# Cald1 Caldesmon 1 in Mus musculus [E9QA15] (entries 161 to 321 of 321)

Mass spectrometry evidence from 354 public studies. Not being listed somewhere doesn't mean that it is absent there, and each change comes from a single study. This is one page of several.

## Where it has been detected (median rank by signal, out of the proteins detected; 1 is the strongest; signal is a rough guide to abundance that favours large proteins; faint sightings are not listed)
- pelvis | no. 4200 of 6100 (1 study)
- pluripotent stem cells | no. 4700 of 7000 (1 study)
- intestinal epithelial cells | no. 4900 of 7300 (1 study)

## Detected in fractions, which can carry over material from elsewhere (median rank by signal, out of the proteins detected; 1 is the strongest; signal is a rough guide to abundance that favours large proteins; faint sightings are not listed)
- C2C12 cells, nucleus | no. 45 of 5800 (1 study)
- iKras PDAC cells, OOPS organic phase | no. 60 of 2600 (1 study)
- epiblast stem cells, chromatin | no. 87 of 4000 (1 study)
- C2C12 cells, cytoplasm | no. 130 of 6900 (1 study)
- blood serum, VLDL | no. 49 of 960 (1 study)
- blood serum, LDL | no. 37 of 400 (1 study)
- blood serum, chylomicrons | no. 48 of 320 (1 study)
- urinary bladder, integral membranes | no. 120 of 1800 (1 study)
- liver, post-nuclear supernatant | no. 200 of 3800 (1 study)
- embryonic fibroblasts, chromatin gradient fraction 4 | no. 150 of 1900 (1 study)
- early differentiated embryonic stem cells, chromatin | no. 230 of 4200 (1 study)
- small intestinal epithelial cells, membranes | no. 280 of 6400 (1 study)
- heart left ventricle, soluble fraction | no. 240 of 3800 (1 study)
- fibroblasts, culture medium | no. 170 of 1900 (2 studies, 95 to 250)
- iKras PDAC cells, RNA-bound proteins (OOPS interface) | no. 190 of 2200 (1 study)
- liver, extracellular matrix | no. 260 of 2800 (1 study)
- lung, soluble fraction | no. 220 of 1900 (1 study)
- lung, insoluble fraction | no. 230 of 2000 (1 study)
- dermal fibroblasts, culture medium | no. 130 of 510 (1 study)
- embryonic fibroblasts, chromatin gradient fraction 3 | no. 180 of 990 (1 study)
- lung, nuclear extract | no. 500 of 7400 (1 study)
- primary hepatocytes, insoluble fraction | no. 300 of 2200 (1 study)
- E0771 LM2 cells, plasma membrane | no. 380 of 3300 (1 study)
- hepatic stellate cells, membranes | no. 410 of 3900 (1 study)
- MC3T3-E1 cells, matrix vesicles | no. 280 of 1600 (1 study)
- brain endothelial cells, culture medium | no. 310 of 2000 (1 study)
- small intestinal epithelial cells, cytosol | no. 490 of 4900 (1 study)
- embryonic fibroblasts, chromatin gradient fraction 2 | no. 330 of 1900 (1 study)
- blood plasma, extracellular vesicles | no. 310 of 1500 (1 study)
- mesothelial cells, membranes | no. 630 of 6000 (1 study)
- C2C12 myotubes, culture medium | no. 300 of 1200 (1 study)
- kidney, nuclear extract | no. 740 of 7200 (1 study)
- brain microvessels, microvascular fragments | no. 950 of 9100 (1 study)
- 4T1 cells, extracellular vesicles | no. 330 of 1100 (1 study)
- mesothelial cells, cytosol | no. 670 of 4200 (1 study)
- pluripotent stem cells, chromatin | no. 790 of 5600 (1 study)
- liver, nuclear extract | no. 890 of 6500 (1 study)
- pancreatic cancer cells, culture medium | no. 620 of 2800 (1 study)
- primary myoblasts, cytoplasm | no. 750 of 3800 (1 study)
- embryonic fibroblasts, cytoplasm | no. 570 of 2000 (1 study)
- embryonic stem cells, nucleus | no. 900 of 4900 (2 studies, 130 to 1700)
- embryonic fibroblasts, membranes | no. 870 of 3700 (1 study)
- brain and spinal cord, myelin | no. 1000 of 4400 (1 study)
- hepatic stellate cells, cytosol | no. 920 of 3100 (1 study)
- cancer-associated fibroblasts, culture medium | no. 1000 of 3400 (1 study)
- stem cells, chromatin | no. 1200 of 4600 (1 study)
- MH-S cells, extracellular vesicles | no. 1200 of 4300 (1 study)

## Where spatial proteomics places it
- actin-binding proteins | cortical neurons, primary neurons

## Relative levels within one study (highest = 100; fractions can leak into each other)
- mesangial cells 100, glomerular endothelial cells 10, podocytes 8
- kidney 100, liver 84, brain 21
- cultured microglia 100, microglia 6, BV-2 cells 3
- kidney 100, liver 79, brain 34
- large intestine 100, stomach 62, small intestine 44, spleen 29, down to brain 3

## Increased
- high-fat diet vs normal chow diet — interscapular brown adipose tissue of mice — 1.5× (n=4)
- DSS-induced colitis vs healthy control — colon of adult C57BL/6 mice — 2.2× (n=2)
- CYLD-deficient vs wild-type, day 3 of reprogramming — mouse embryonic fibroblasts and early iPSC colonies during reprogramming with Yamanaka factors — 1.6× (n=3)
- serum/LIF steady state vs 2iL ground state — mouse E14Tg2a embryonic stem cells — 2.9× (n=3)
- 2iL to serum/LIF for 1 day vs 2iL — mouse E14Tg2a embryonic stem cells — 2.1× (n=3)
- 2iL to serum/LIF for 7 days vs 2iL — mouse E14Tg2a embryonic stem cells — 1.8× (n=3)
- 50 nM rapamycin (40 h) vs DMSO in Ctu1 knockout cells — mouse EPP2 pancreatic cancer cells with doxycycline-induced Cas9 — 1.6× (n=5)
- 50 nM rapamycin (40 h) vs DMSO in Elp3 knockout cells — mouse EPP2 pancreatic cancer cells with doxycycline-induced Cas9 — 1.6× (n=5)
- unilateral ureteral obstruction vs sham operation — kidney of adult mice — 15× (n=5)
- hepatocyte Tsc1 knockout with RagA GTP vs wild type — livers of adult female mice after 24 h fasting — 1.8× (n=4)
- bleomycin vs saline, in Vcan heterozygous mice — lung tissue of mice — 1.7× (n=3)
- alectinib vs DMSO — mouse lung tumor-derived cells expressing Eml4-Alk variant 1 — 2.7× (n=4)
- brigatinib vs DMSO — mouse lung tumor-derived cells expressing Eml4-Alk variant 1 — 5× (n=4)
- lorlatinib vs DMSO — mouse lung tumor-derived cells expressing Eml4-Alk variant 1 — 5.6× (n=4)
- brigatinib vs DMSO — mouse lung tumor-derived cells expressing Eml4-Alk variant 3 — 6.3× (n=4)
- lorlatinib vs DMSO — mouse lung tumor-derived cells expressing Eml4-Alk variant 3 — 5.3× (n=4)
- tirapazamine-resistant subline (kept in 5 µM tirapazamine) vs parental line — mouse MH22a hepatoma cells — 1.6× (n=3)
- cycloheximide vs control — mouse NIH/3T3 fibroblasts — 1.8× (n=4)
- postnatal day 5 vs day 2 — oocytes isolated from mouse ovaries — quantified only in P5 (n=6)
- postnatal day 10 vs day 5 — oocytes isolated from mouse ovaries — 2× (n=6)
- postnatal day 15 vs day 10 — oocytes isolated from mouse ovaries — 1.9× (n=6)
- beta-cell Vps41 knockout vs floxed control — pancreatic islets of female mice — 2.3× (n=3)
- treated vs untreated — proximal colon of mice — 1.6× (n=8)
- Mfn2 knockout vs control, at 8 weeks — YFP-high sorted Purkinje neurons of mice — 2.5× (n=3)
- chronic hypoxia vs standard chow diet (normoxia) — right ventricle of adult mice — 1.7× (n=4)

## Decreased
- high-fat diet vs normal chow diet — aorta arch of adult male Ldlr-/- mice — 1.5× (n=5)
- angiotensin II infusion vs saline — aorta segments of adult male Apoe-/- mice — 1.7× (n=48)
- angiotensin II infusion vs saline — aorta segments of adult male Ldlr-/- mice — 2.4× (n=48)
- high-fat diet vs regular chow diet, 6 months — aorta of Ldlr-deficient mice — 3× (n=4)
- St8sia4 knockout vs wild type — inflammatory monocytes isolated from bone marrow of mice — 2.3× (n=4)
- FOXK1 overexpression vs empty vector, non-stimulated — primary CD4+ T cells from mice transduced with a Foxk1 vector vs primary CD4+ T cells from mice transduced with an empty vector — 1.6× (n=4)
- pexidartinib (PLX3397) microglia depletion vs untreated control — cerebrospinal fluid of 3-month-old C57BL/6J mice — 2.1× (n=9)
- CYLD-deficient vs wild-type, day 4 of reprogramming — mouse embryonic fibroblasts and early iPSC colonies during reprogramming with Yamanaka factors — 1.5× (n=3)
- day 3 vs day 0 of reprogramming, wild-type — mouse embryonic fibroblasts and early iPSC colonies during reprogramming with Yamanaka factors — 5.6× (n=3)
- day 3 vs day 0 of reprogramming, CYLD-deficient — mouse embryonic fibroblasts and early iPSC colonies during reprogramming with Yamanaka factors — 4× (n=3)
- Dmxl1 and Dmxl2 double knockout vs control sgRNA — conditioned Opti-MEM medium (secretome) of doxycycline-induced Cas9 mouse embryonic fibroblasts — 3.2× (n=5)
- 48 h of epiblast-like cell induction vs untreated — mouse embryonic stem cells (E14TG2a) differentiated towards epiblast-like cells — 2.4× (n=4)
- 72 h of epiblast-like cell induction vs untreated — mouse embryonic stem cells (E14TG2a) differentiated towards epiblast-like cells — 2× (n=4)
- 2iL to serum/LIF for 3 days vs 2iL — mouse E14Tg2a embryonic stem cells — 1.8× (n=3)
- CHIR99021 only (PD0325901 withdrawn) for 1 day vs 2iL — mouse E14Tg2a embryonic stem cells — 1.5× (n=3)
- CHIR99021 only (PD0325901 withdrawn) for 3 days vs 2iL — mouse E14Tg2a embryonic stem cells — 3.6× (n=3)
- Klhl13 and Dusp9 heterozygous deletion vs XX wild type — female 1.8 XX mouse embryonic stem cells — 1.5× (n=6)
- NOD vs B6 strain background — mouse embryonic stem cell lines cultured in 2i medium without feeders — 1.5× (n=9)
- 48 h vs 0 h — mouse embryonic stem cell-derived gastruloids — 4.5× (n=3)
- 72 h vs 0 h — mouse embryonic stem cell-derived gastruloids — 4× (n=3)
- 96 h vs 0 h — mouse embryonic stem cell-derived gastruloids — 1.9× (n=3)
- 120 h vs 0 h — mouse embryonic stem cell-derived gastruloids — 2.8× (n=3)
- Kras G12D induction (doxycycline 24 h) vs uninduced — RNA-crosslinked protein interface fraction (OOPS) of mouse iKras pancreatic ductal adenocarcinoma cells — 1.8× (n=6)
- Kras G12D induction (doxycycline 24 h) vs uninduced — organic phase (non-RNA-bound) protein fraction (OOPS) of mouse iKras pancreatic ductal adenocarcinoma cells — 1.6× (n=8)
- day 21 vs day 7 of osteogenic differentiation — matrix vesicles isolated from extracellular matrix of MC3T3-E1 mouse osteoblast cultures — 1.3× (n=3)
- E15.5 vs E14 — neocortex lysate of CD-1 mice — 1.9× (n=3)

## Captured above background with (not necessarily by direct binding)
- V5-ETV1 anti-V5 pull-down vs V5 peptide-competed control — anti-V5 immunoprecipitates from mouse embryonic fibroblasts expressing V5-tagged ETV1 — 5× (n=2)
- HDAC6 pull-down in wild-type vs HDAC6 knockout cells, both treated with cytochalasin D — anti-HDAC6 pull-downs from mouse fibroblast cells — 11× (n=3)
- HDAC6 pull-down in wild-type vs HDAC6 knockout cells, both treated with MG132 — anti-HDAC6 pull-downs from mouse fibroblast cells — 270× (n=3)
- GR ChIP vs IgG ChIP, low-fat diet — anti-GR chromatin pull-downs from liver of mice on a low-fat diet vs anti-IgG chromatin pull-downs from liver of mice on a low-fat diet — 53× (n=3)
- GR ChIP vs IgG ChIP, high-fat diet — anti-GR chromatin pull-downs from liver of mice on a high-fat diet vs anti-IgG chromatin pull-downs from liver of mice on a high-fat diet — 53× (n=3)
- BIN1 isoform 1-TurboID vs cytosolic TurboID proximity labeling — streptavidin pull-downs of TurboID-biotinylated proteins from mouse N2a neuroblastoma cells stably expressing TurboID, labelled with 50 µM biotin for 30 min — 2× (n=3)

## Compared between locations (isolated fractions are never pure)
- brain capillary fraction vs whole brain lysate — Mus musculus — 5.4× higher (n=4)
- isolated brain endothelial cells vs full brain tissue — Mus musculus — 15× higher (n=4)
- BFP-positive vs reporter-negative cells — FACS-sorted cells from mouse embryonic stem cell-derived gastruloids — 2.2× lower (n=3)
- RFP-positive vs reporter-negative cells — FACS-sorted cells from mouse embryonic stem cell-derived gastruloids — 2× higher (n=3)
- kidney vs brain — Mus musculus — 4.6× higher (n=2)
- kidney vs brain — Mus musculus — 2.9× higher (n=2)
- liver vs brain — Mus musculus — 3.9× higher (n=2)
- liver vs brain — Mus musculus — 2.3× higher (n=2)
- lung vs liver — Mus musculus membranes — 4.2× higher (n=3)
- lung vs liver, ZT7 — Mus musculus nuclear extract — 1.9× higher (n=3)
- lung vs liver, ZT10 — Mus musculus nuclear extract — 3× higher (n=3)
- mesangial cells vs endothelial cells — Mus musculus — 9.7× higher (n=5)

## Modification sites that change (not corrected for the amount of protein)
- S135 phosphorylation (Q8VCQ8): insulin stimulation vs no insulin, both untreated — 3T3-L1 adipocytes differentiated in culture from fibroblasts — 1.6× lower (n=4)
- S141 phosphorylation (E9QA15): chronic insulin vs untreated, both insulin-stimulated — mouse 3T3-L1 adipocytes differentiated in culture — 1.8× higher (n=4)
- S141 phosphorylation (E9QA15): dexamethasone vs untreated, both insulin-stimulated — mouse 3T3-L1 adipocytes differentiated in culture — 1.9× lower (n=4)
- S141 phosphorylation (E9QA15): TNF vs untreated, both insulin-stimulated — mouse 3T3-L1 adipocytes differentiated in culture — 2.1× higher (n=4)
- S141 phosphorylation (E9QA15): TNF vs untreated, both unstimulated — mouse 3T3-L1 adipocytes differentiated in culture — 2× higher (n=4)
- S141 phosphorylation (E9QA15): 32 °C vs 37 °C, both in 350 mOsm/l medium — quiescent primary lung fibroblasts from mice, grown to confluence in culture — 1.5× lower (n=2)
- S155 phosphorylation (E9QA15): 450 mOsm/l medium vs 350 mOsm/l control, both at 37 °C — quiescent primary lung fibroblasts from mice, grown to confluence in culture — 1.8× higher (n=2)
- S157 phosphorylation (E9QA15): TNF vs untreated, both insulin-stimulated — mouse 3T3-L1 adipocytes differentiated in culture — 2.8× higher (n=4)
- S157 phosphorylation (E9QA15): TNF vs untreated, both unstimulated — mouse 3T3-L1 adipocytes differentiated in culture — 4.5× higher (n=4)
- S176 phosphorylation (E9QA15): chronic insulin vs untreated, both insulin-stimulated — mouse 3T3-L1 adipocytes differentiated in culture — 2× higher (n=4)
- S176 phosphorylation (E9QA15): TNF vs untreated, both insulin-stimulated — mouse 3T3-L1 adipocytes differentiated in culture — 2.2× higher (n=4)
- S176 phosphorylation (E9QA15): TNF vs untreated, both unstimulated — mouse 3T3-L1 adipocytes differentiated in culture — 2× higher (n=4)
- S176 phosphorylation (E9QA15): pilocarpine-induced status epilepticus vs mock treatment, both 24 h after, diazepam given to both — hippocampus of adult male C57BL/6N mice — 1.5× higher (n=4)
- S248 phosphorylation (Q8VCQ8): BCNU and auranofin (2 h) vs untreated, both without insulin — 3T3-L1 adipocytes differentiated in culture from fibroblasts — 1.8× lower (n=4)
- S248 phosphorylation (Q8VCQ8): BCNU and auranofin (2 h) vs untreated, both stimulated with insulin — 3T3-L1 adipocytes differentiated in culture from fibroblasts — 1.8× lower (n=4)
- S248 phosphorylation (Q8VCQ8): 72 h of epiblast-like cell induction vs untreated — mouse embryonic stem cells (E14TG2a) differentiated towards epiblast-like cells — 3.3× lower (n=4)
- S495 phosphorylation (E9QA15): pilocarpine-induced status epilepticus vs mock treatment, both 4 h after, diazepam given to both — hippocampus of adult male C57BL/6N mice — 2× higher (n=4)
- S495 phosphorylation (E9QA15): pilocarpine-induced status epilepticus vs mock treatment, both 24 h after, diazepam given to both — hippocampus of adult male C57BL/6N mice — 1.9× higher (n=4)
- S495 phosphorylation (E9QA15): 32 °C vs 37 °C, both in 350 mOsm/l medium — quiescent primary lung fibroblasts from mice, grown to confluence in culture — 1.3× lower (n=2)
- S619 phosphorylation (E9QA15): 32 °C vs 37 °C, both in 350 mOsm/l medium — quiescent primary lung fibroblasts from mice, grown to confluence in culture — 2.2× lower (n=2)
- S728 phosphorylation (E9QA15): HBSS starvation (1 h) vs fed DMEM, in ULK1-re-expressing cells — ULK1/ULK2 double knockout mouse embryonic fibroblasts — 2.2× lower (n=5)
- S728 phosphorylation (E9QA15): 32 °C vs 37 °C, both in 350 mOsm/l medium — quiescent primary lung fibroblasts from mice, grown to confluence in culture — 1.4× lower (n=2)
- S734 phosphorylation (E9QA15): HBSS starvation (1 h) vs fed DMEM, in ULK1-re-expressing cells — ULK1/ULK2 double knockout mouse embryonic fibroblasts — 1.5× lower (n=5)
- S758 and/or S764 phosphorylation (E9QA15): 32 °C vs 37 °C, both in 350 mOsm/l medium — quiescent primary lung fibroblasts from mice, grown to confluence in culture — 3.7× lower (n=2)
- S764 phosphorylation (E9QA15): insulin (100 nM, 10 min) vs no insulin, in MPQ-treated cells — mouse 3T3-L1 adipocytes differentiated in culture — 1.7× higher (n=4)
- S764 phosphorylation (E9QA15): dexamethasone vs untreated, both insulin-stimulated — mouse 3T3-L1 adipocytes differentiated in culture — 2× lower (n=4)
- S764 phosphorylation (E9QA15): TNF vs untreated, both insulin-stimulated — mouse 3T3-L1 adipocytes differentiated in culture — 3.6× higher (n=4)
- S764 phosphorylation (E9QA15): TNF vs untreated, both unstimulated — mouse 3T3-L1 adipocytes differentiated in culture — 3.7× higher (n=4)
- T146 phosphorylation (E9QA15): dexamethasone vs untreated, both insulin-stimulated — mouse 3T3-L1 adipocytes differentiated in culture — 5.1× lower (n=4)
- T146 phosphorylation (E9QA15): dexamethasone vs untreated, both unstimulated — mouse 3T3-L1 adipocytes differentiated in culture — 4.8× lower (n=4)
- T467 phosphorylation (Q8VCQ8): 72 h of epiblast-like cell induction vs untreated — mouse embryonic stem cells (E14TG2a) differentiated towards epiblast-like cells — 2.5× lower (n=4)
- T705 phosphorylation (E9QA15): TNF vs untreated, both insulin-stimulated — mouse 3T3-L1 adipocytes differentiated in culture — 19× higher (n=4)
- T705 phosphorylation (E9QA15): dexamethasone vs untreated, both unstimulated — mouse 3T3-L1 adipocytes differentiated in culture — 5.2× lower (n=4)
- T705 phosphorylation (E9QA15): TNF vs untreated, both unstimulated — mouse 3T3-L1 adipocytes differentiated in culture — 13× higher (n=4)
- T705 phosphorylation (E9QA15): HBSS starvation (1 h) vs fed DMEM, in ULK1-re-expressing cells — ULK1/ULK2 double knockout mouse embryonic fibroblasts — 2.2× lower (n=5)
- T705 phosphorylation (E9QA15): 32 °C vs 37 °C, both in 350 mOsm/l medium — quiescent primary lung fibroblasts from mice, grown to confluence in culture — 1.8× lower (n=2)